## SMU1 (WD40 repeat-containing protein SMU1), Bos taurus [Q2TBS9]

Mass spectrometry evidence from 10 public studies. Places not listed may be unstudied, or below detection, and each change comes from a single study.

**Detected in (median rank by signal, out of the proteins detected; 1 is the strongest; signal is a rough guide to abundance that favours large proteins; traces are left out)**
  myoblasts	no. 1300 of 4800 (1 study)
  granulosa cells	no. 1400 of 4100 (1 study)
  anterior pituitary	no. 1600 of 3800 (1 study)
  MDBK cells	no. 1500 of 3100 (1 study)
  blastocyst	no. 1300 of 2000 (1 study)
  MDBK cells (Bos taurus with Caprine alphaherpesvirus 1)	no. 1700 of 3100 (1 study)
  arcuate nucleus	no. 2000 of 4300 (1 study)
  rumen epithelium	no. 1700 of 3000 (1 study)
  testis	no. 2300 of 4400 (1 study)
  kidney	no. 2900 of 5200 (1 study)

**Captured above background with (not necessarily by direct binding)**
  anti-alpha4s pull-down vs OX8 control antibody pull-down — immunoprecipitates from bovine testis — 3.6-fold (n=4)